**TMX3 – thioredoxin-related transmembrane protein 3 in Equus caballus [A0A9L0R4N8]**

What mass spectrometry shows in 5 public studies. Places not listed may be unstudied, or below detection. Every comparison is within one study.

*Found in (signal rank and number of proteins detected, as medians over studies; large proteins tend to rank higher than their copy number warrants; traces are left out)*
- right ventricle  #900 of 4600 (1 study)
- superficial digital flexor tendon  #1100 of 4600 (1 study)
- left ventricle  #1100 of 3600 (2 studies, 780 to 1300)
- right atrium  #1100 of 3900 (2 studies, 860 to 1400)
- common digital extensor tendon  #1100 of 3800 (1 study)
- deep digital flexor tendon  #1300 of 3900 (1 study)
- left atrium  #1200 of 3100 (3 studies, 950 to 1300)
- myofibroblasts  #1800 of 3200 (1 study)